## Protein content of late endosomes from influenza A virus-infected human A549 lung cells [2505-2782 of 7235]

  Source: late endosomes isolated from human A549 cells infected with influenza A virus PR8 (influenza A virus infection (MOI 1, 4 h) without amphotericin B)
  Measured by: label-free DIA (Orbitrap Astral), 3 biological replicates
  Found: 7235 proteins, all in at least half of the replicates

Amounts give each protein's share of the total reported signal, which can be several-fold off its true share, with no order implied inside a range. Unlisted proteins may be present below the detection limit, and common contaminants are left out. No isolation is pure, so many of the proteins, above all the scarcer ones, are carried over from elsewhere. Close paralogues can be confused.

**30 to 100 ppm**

| gene | name |
| --- | --- |
| ABR | Active breakpoint cluster region-related protein |
| ACAA2 | 3-ketoacyl-CoA thiolase, mitochondrial |
| ADCY6 | Adenylate cyclase type 6 |
| AK3 | GTP:AMP phosphotransferase AK3, mitochondrial |
| ALAD | Delta-aminolevulinic acid dehydratase |
| ALG2 | Alpha-1,3/1,6-mannosyltransferase ALG2 |
| AP3D1 | AP-3 complex subunit delta-1 |
| AP5S1 | AP-5 complex subunit sigma-1 |
| API5 | Apoptosis inhibitor 5 |
| ARB2A | Cotranscriptional regulator ARB2A |
| ARFGEF3 | Brefeldin A-inhibited guanine nucleotide-exchange protein 3 |
| ARHGEF12 | Rho guanine nucleotide exchange factor 12 |
| ARSK | Arylsulfatase K |
| ATP9B | Probable phospholipid-transporting ATPase IIB |
| AZGP1 | Zinc-alpha-2-glycoprotein |
| C11orf98 | Uncharacterized protein C11orf98 |
| C1orf198 | Uncharacterized protein C1orf198 |
| CARM1 | Histone-arginine methyltransferase CARM1 |
| CCAR2 | Cell cycle and apoptosis regulator protein 2 |
| CD2AP | CD2-associated protein |
| CEMIP | Cell migration-inducing and hyaluronan-binding protein |
| CHCHD3 | MICOS complex subunit MIC19 |
| CIT | Citron Rho-interacting kinase |
| CKMT2 | Creatine kinase S-type, mitochondrial |
| CLDN23 | Claudin-23 |
| CLGN | Calmegin |
| CLMN | Calmin |
| CLNS1A | Methylosome subunit pICln |
| COG4 | Conserved oligomeric Golgi complex subunit 4 |
| COMMD2 | COMM domain-containing protein 2 |
| CPNE8 | Copine-8 |
| CRIM1 | Cysteine-rich motor neuron 1 protein |
| CSK | Tyrosine-protein kinase CSK |
| CYB5R1 | NADH-cytochrome b5 reductase 1 |
| DCTN4 | Dynactin subunit 4 |
| DERPC | Decreased expression in renal and prostate cancer protein |
| DKFZp686A04130 | Semaphorin-4B |
| DKFZp686K101 | Phosphoinositide phospholipase C |
| DMXL1 | DmX-like protein 1 |
| DNAJC9 | DnaJ homolog subfamily C member 9 |
| DNM3 | Dynamin-3 |
| DOCK9 | Dedicator of cytokinesis protein 9 |
| DUSP3 | Dual specificity protein phosphatase 3 |
| EHD4 | EH domain-containing protein 4 |
| EIF1AY/EIF1AX | Eukaryotic translation initiation factor 1A, Y-chromosomal |
| EIF3I | Eukaryotic translation initiation factor 3 subunit I |
| EIPR1 | EARP and GARP complex-interacting protein 1 |
| ERH | Enhancer of rudimentary homolog |
| EXOC6 | Exocyst complex component 6 |
| FH | Fumarate hydratase, mitochondrial |
| FIS1 | Mitochondrial fission 1 protein |
| FITM2 | Acyl-coenzyme A diphosphatase FITM2 |
| GAPVD1 | GTPase-activating protein and VPS9 domain-containing protein 1 |
| GBF1 | Golgi-specific brefeldin A-resistance guanine nucleotide exchange factor 1 |
| GCA | Grancalcin |
| GDPD3 | Lysophospholipase D GDPD3 |
| GHDC | GH3 domain-containing protein |
| GORASP2 | Golgi reassembly-stacking protein 2 |
| GPS1 | COP9 signalosome complex subunit 1 |
| HERPUD2 | Homocysteine-responsive endoplasmic reticulum-resident ubiquitin-like domain member 2 protein |
| HIP1 | Huntingtin-interacting protein 1 |
| HMGB2 | High mobility group protein B2 |
| HPS4 | BLOC-3 complex member HPS4 |
| HYCC1 | Hyccin |
| IGFBP3 | Insulin-like growth factor-binding protein 3 |
| IMPDH1 | Inosine-5'-monophosphate dehydrogenase 1 |
| KANK2 | KN motif and ankyrin repeat domain-containing protein 2 |
| KDSR | 3-ketodihydrosphingosine reductase |
| LMBRD2 | G-protein coupled receptor-associated protein LMBRD2 |
| LPP | Lipoma-preferred partner |
| LRMDA | Leucine-rich melanocyte differentiation-associated protein |
| LRRC57 | Leucine-rich repeat-containing protein 57 |
| MAN2C1 | Alpha-mannosidase 2C1 |
| MAOA | Amine oxidase [flavin-containing] A |
| MARS1 | Methionine--tRNA ligase, cytoplasmic |
| MIA2 | Melanoma inhibitory activity protein 2 |
| MSH2 | DNA mismatch repair protein Msh2 |
| MYOM1 | Myomesin-1 |
| NISCH | Nischarin |
| NOP56 | Nucleolar protein 56 |
| NT5C3A | Cytosolic 5'-nucleotidase 3A |
| NUP214 | Nuclear pore complex protein Nup214 |
| OSGEP | tRNA N6-adenosine threonylcarbamoyltransferase |
| OSMR | Oncostatin-M-specific receptor subunit beta |
| PDZD11 | PDZ domain-containing protein 11 |
| PIK3C2A | Phosphatidylinositol 4-phosphate 3-kinase C2 domain-containing subunit alpha |
| PIP5K1A | Phosphatidylinositol 4-phosphate 5-kinase type-1 alpha |
| PKMYT1 | Membrane-associated tyrosine- and threonine-specific cdc2-inhibitory kinase |
| PLAA | Phospholipase A-2-activating protein |
| PLCB3 | 1-phosphatidylinositol 4,5-bisphosphate phosphodiesterase beta-3 |
| PLCB4 | 1-phosphatidylinositol 4,5-bisphosphate phosphodiesterase beta-4 |
| PLEC1 | Plectin isoform 1a |
| PPP1R16A | Protein phosphatase 1 regulatory subunit 16A |
| PRELP | Prolargin |
| PRRC1 | Protein PRRC1 |
| PRRC2C | Protein PRRC2C |
| PRSS23 | Serine protease 23 |
| PSMA4 | Proteasome subunit alpha type-4 |
| PSMF1 | Proteasome inhibitor PI31 subunit |
| PTP4A1 | Protein tyrosine phosphatase type IVA 1 |
| RAB11FIP1 | Rab11 family-interacting protein 1 |
| RAB29 | Ras-related protein Rab-7L1 |
| RAB3GAP2 | Rab3 GTPase-activating protein non-catalytic subunit |
| RABEPK | Rab9 effector protein with kelch motifs |
| RASAL2 | Ras GTPase-activating protein nGAP |
| RBBP4 | Histone-binding protein RBBP4 |
| RBM25 | RNA-binding protein 25 |
| RFC5 | Replication factor C subunit 5 |
| RHBDF2 | Inactive rhomboid protein 2 |
| RNPS1 | RNA-binding protein with serine-rich domain 1 |
| SELENOT | Thioredoxin reductase-like selenoprotein T |
| SEMG1 | Semenogelin-1 |
| SERPING1 | Plasma protease C1 inhibitor |
| SFXN1 | Sideroflexin-1 |
| SLC35A5 | UDP-sugar transporter protein SLC35A5 |
| SLC44A2 | Choline transporter-like protein 2 |
| SLC9A1 | Sodium/hydrogen exchanger 1 |
| SNF8 | Vacuolar-sorting protein SNF8 |
| SNX6 | Sorting nexin-6 |
| SPINT2 | Kunitz-type protease inhibitor 2 |
| SREBF1 | Sterol regulatory element-binding protein 1 |
| SRSF6 | Serine/arginine-rich splicing factor 6 |
| STAM2 | Signal transducing adapter molecule 2 |
| STXBP4 | Syntaxin-binding protein 4 |
| SUSD6 | Sushi domain-containing protein 6 |
| SYVN1 | E3 ubiquitin-protein ligase synoviolin |
| TMEM168 | Transmembrane protein 168 |
| TMEM259 | Membralin |
| TMEM263 | Transmembrane protein 263 |
| TNFRSF21 | Tumor necrosis factor receptor superfamily member 21 |
| TOP1 | DNA topoisomerase 1 |
| TRIM47 | E3 ubiquitin-protein ligase TRIM47 |
| TXNDC15 | Thioredoxin domain-containing protein 15 |
| UBE2V2 | Ubiquitin-conjugating enzyme E2 variant 2 |
| ULK1 | Serine/threonine-protein kinase ULK1 |
| ULK3 | Serine/threonine-protein kinase ULK3 |
| USP32 | Ubiquitin carboxyl-terminal hydrolase 32 |
| VSIG8 | V-set and immunoglobulin domain-containing protein 8 |
| YIPF3 | Protein YIPF3 |

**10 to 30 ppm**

| symbol | protein |
| --- | --- |
| ABCA12 | Glucosylceramide transporter ABCA12 |
| ABCC5 | ATP-binding cassette sub-family C member 5 |
| ABHD15 | Protein ABHD15 |
| ACADSB | Short/branched chain specific acyl-CoA dehydrogenase, mitochondrial |
| ACAT1 | Acetyl-CoA acetyltransferase, mitochondrial |
| ACBD5 | Acyl-CoA-binding domain-containing protein 5 |
| ACP3 | Prostatic acid phosphatase |
| AP3M1 | AP-3 complex subunit mu-1 |
| APOE | Apolipoprotein E |
| ARPIN | Arpin |
| ASS1 | Argininosuccinate synthase |
| ATG5 | Autophagy protein 5 |
| ATP5MK | ATP synthase F(0) complex subunit k, mitochondrial |
| B3GALT6 | Beta-1,3-galactosyltransferase 6 |
| BAIAP2 | BAR/IMD domain-containing adapter protein 2 |
| BTF3 | Transcription factor BTF3 |
| BTN2A1 | Butyrophilin subfamily 2 member A1 |
| C1orf159 | Uncharacterized protein C1orf159 |
| CAMLG | Guided entry of tail-anchored proteins factor CAMLG |
| CAP2 | Adenylyl cyclase-associated protein 2 |
| CCDC6 | Coiled-coil domain-containing protein 6 |
| CDC42BPA | Serine/threonine-protein kinase MRCK alpha |
| CDC42EP4 | Cdc42 effector protein 4 |
| CHMP7 | Charged multivesicular body protein 7 |
| CHST14 | Carbohydrate sulfotransferase 14 |
| CLTA | Clathrin light chain A |
| CNN2 | Calponin-2 |
| COMMD9 | COMM domain-containing protein 9 |
| COPS4 | COP9 signalosome complex subunit 4 |
| CPE | Carboxypeptidase E |
| CRYZL1 | Quinone oxidoreductase-like protein 1 |
| CTPS2 | CTP synthase 2 |
| CTSO | Cathepsin O |
| CTU1 | Cytoplasmic tRNA 2-thiolation protein 1 |
| CUL1 | Cullin-1 |
| CYBC1 | Cytochrome b-245 chaperone 1 |
| DCTN2 | Dynactin subunit 2 |
| DDX23 | Probable ATP-dependent RNA helicase DDX23 |
| DECR2 | Peroxisomal 2,4-dienoyl-CoA reductase [(3E)-enoyl-CoA-producing] |
| DNAJB6 | DnaJ homolog subfamily B member 6 |
| DNAJC8 | DnaJ homolog subfamily C member 8 |
| DNM2 | Dynamin-2 |
| DYNLRB1 | Dynein light chain roadblock-type 1 |
| EEPD1 | Endonuclease/exonuclease/phosphatase family domain-containing protein 1 |
| EIF4A3 | Eukaryotic initiation factor 4A-III |
| EIF5B | Eukaryotic translation initiation factor 5B |
| ELP1 | Elongator complex protein 1 |
| EMC4 | ER membrane protein complex subunit 4 |
| FAM171A2 | Protein FAM171A2 |
| FAM241B | Protein FAM241B |
| FLRT3 | Leucine-rich repeat transmembrane protein FLRT3 |
| FOXRED2 | FAD-dependent oxidoreductase domain-containing protein 2 |
| GALNT14 | Polypeptide N-acetylgalactosaminyltransferase 14 |
| GDH | Uridine diphospho-glucose dehydrogenase |
| GMFB | Glia maturation factor beta |
| GOLGA1 | Golgin subfamily A member 1 |
| GOSR2 | Golgi SNAP receptor complex member 2 |
| GTF2H1 | General transcription factor IIH subunit 1 |
| H1-0 | Histone H1.0 |
| H6PD | GDH/6PGL endoplasmic bifunctional protein |
| HAGH | Hydroxyacylglutathione hydrolase, mitochondrial |
| HARS2 | Histidine--tRNA ligase, mitochondrial |
| HSPBP1 | Hsp70-binding protein 1 |
| IRAK1 | Interleukin-1 receptor-associated kinase 1 |
| KRIT1 | Krev interaction trapped protein 1 |
| LDLRAD3 | Low-density lipoprotein receptor class A domain-containing protein 3 |
| LIMA1 | LIM domain and actin-binding protein 1 |
| LRP6 | Low-density lipoprotein receptor-related protein 6 |
| LRRK1 | Leucine-rich repeat serine/threonine-protein kinase 1 |
| LRSAM1 | E3 ubiquitin-protein ligase LRSAM1 |
| LZTS2 | Leucine zipper putative tumor suppressor 2 |
| MAP1LC3A | Microtubule-associated protein 1 light chain 3 alpha |
| MFSD4B | Sodium-dependent glucose transporter 1 |
| MICA | MHC class I polypeptide-related sequence A |
| MIOS | GATOR2 complex protein MIOS |
| MMGT1 | ER membrane protein complex subunit 5 |
| MTMR4 | Phosphatidylinositol-3,5-bisphosphate 3-phosphatase MTMR4 |
| NAP1L1 | Nucleosome assembly protein 1-like 1 |
| NOTCH2 | Neurogenic locus notch homolog protein 2 |
| NPLOC4 | Nuclear protein localization protein 4 homolog |
| NUP54 | Nucleoporin p54 |
| P3H1 | Prolyl 3-hydroxylase 1 |
| P3H4 | Endoplasmic reticulum protein SC65 |
| PITHD1 | PITH domain-containing protein 1 |
| PLEKHM2 | Pleckstrin homology domain-containing family M member 2 |
| PMM2 | Phosphomannomutase 2 |
| POGLUT3 | Protein O-glucosyltransferase 3 |
| PPP1CC | Serine/threonine-protein phosphatase PP1-gamma catalytic subunit |
| PSIP1 | PC4 and SFRS1-interacting protein |
| PTP4A2 | Protein tyrosine phosphatase type IVA 2 |
| Q9P0C9 | HSPC107 |
| QPCTL | Glutaminyl-peptide cyclotransferase-like protein |
| QTRT1 | Queuine tRNA-ribosyltransferase catalytic subunit 1 |
| RBCK1 | RanBP-type and C3HC4-type zinc finger-containing protein 1 |
| RELL1 | RELT-like protein 1 |
| RFC4 | Replication factor C subunit 4 |
| RHOBTB3 | Rho-related BTB domain-containing protein 3 |
| RPA1 | Replication protein A 70 kDa DNA-binding subunit |
| RRM2B | Ribonucleoside-diphosphate reductase subunit M2 B |
| RTL8C | Retrotransposon Gag-like protein 8C |
| S100A14 | Protein S100-A14 |
| SBF1 | Myotubularin-related protein 5 |
| SCAF11 | Protein SCAF11 |
| SEC23A | Protein transport protein Sec23A |
| SEPTIN10 | Septin-10 |
| SERPINB2 | Plasminogen activator inhibitor 2 |
| SF3A3 | Splicing factor 3A subunit 3 |
| SFXN3 | Sideroflexin-3 |
| SHC1 | SHC-transforming protein 1 |
| SIL1 | Nucleotide exchange factor SIL1 |
| SLC12A6 | Solute carrier family 12 member 6 |
| SLC1A4 | Neutral amino acid transporter A |
| SLC25A1 | Tricarboxylate transport protein, mitochondrial |
| SLC25A20 | Mitochondrial carnitine/acylcarnitine carrier protein |
| SLCO3A1 | Solute carrier organic anion transporter family member 3A1 |
| SMARCA5 | SWI/SNF-related matrix-associated actin-dependent regulator of chromatin subfamily A member 5 |
| SRI | Sorcin |
| SRXN1 | Sulfiredoxin-1 |
| STAM | Signal transducing adapter molecule 1 |
| STK10 | Serine/threonine-protein kinase 10 |
| STX18 | Syntaxin-18 |
| TAOK1 | Serine/threonine-protein kinase TAO1 |
| TATDN1 | Deoxyribonuclease TATDN1 |
| TMC6 | Transmembrane channel-like protein 6 |
| TMEM132A | Transmembrane protein 132A |
| TMEM175 | Endosomal/lysosomal proton channel TMEM175 |
| TMEM238 | Transmembrane protein 238 |
| TP53BP1 | TP53-binding protein 1 |
| TRIM4 | E3 ubiquitin-protein ligase TRIM4 |
| TRPM7 | Transient receptor potential cation channel subfamily M member 7 |
| UBE2O | (E3-independent) E2 ubiquitin-conjugating enzyme |
| USO1 | General vesicular transport factor p115 |
| UTP14A | U3 small nucleolar RNA-associated protein 14 homolog A |
| VASP | Vasodilator-stimulated phosphoprotein |
| VPS25 | Vacuolar protein-sorting-associated protein 25 |
| VSIG10 | V-set and immunoglobulin domain-containing protein 10 |
| XPNPEP3 | Xaa-Pro aminopeptidase 3 |
| ZDHHC13 | Palmitoyltransferase ZDHHC13 |
| ZNHIT3 | Zinc finger HIT domain-containing protein 3 |